== ZPBP – Zona pellucida-binding protein 1, Homo sapiens ==

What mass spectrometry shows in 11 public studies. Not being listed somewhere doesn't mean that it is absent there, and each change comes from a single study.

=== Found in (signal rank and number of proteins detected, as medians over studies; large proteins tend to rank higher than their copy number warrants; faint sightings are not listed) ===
sperm; no. 48 of 2600 (9 studies, middle half 36 to 81)
seminal plasma; no. 120 of 780 (1 study)
semen; no. 220 of 1300 (2 studies, 110 to 340)
testis; no. 1700 of 5700 (1 study)